Title: VIT_16s0022g00670 – Beta-fructofuranosidase in Vitis vinifera [F6HAU0]

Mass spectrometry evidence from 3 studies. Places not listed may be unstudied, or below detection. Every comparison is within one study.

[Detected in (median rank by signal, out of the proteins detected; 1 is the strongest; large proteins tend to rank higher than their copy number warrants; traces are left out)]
berry skin; no. 23 of 1000 (1 study)
berry skin (Vitis vinifera with Vitis berlandieri with Vitis riparia); no. 58 of 1000 (1 study)
leaf petiole; no. 120 of 3900 (1 study)
berry mesocarp; no. 84 of 1400 (1 study)
leaf petiole (Vitis vinifera with Grapevine red blotch virus); no. 230 of 4000 (1 study)
leaf (Vitis vinifera with Grapevine red blotch virus); no. 530 of 3000 (1 study)
leaf; no. 600 of 2900 (1 study)
young leaf; no. 730 of 2400 (1 study)
young leaf (Vitis vinifera with Grapevine red blotch virus); no. 800 of 2400 (1 study)
berry skin (Vitis vinifera with Vitis labrusca); no. 490 of 820 (1 study)

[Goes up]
berry mesocarp of Niagara Rosada grapevine | veraison vs pre-veraison | 2.2x (n=3)
berry mesocarp of Niagara Rosada grapevine | post-veraison vs pre-veraison | 1.7x (n=3)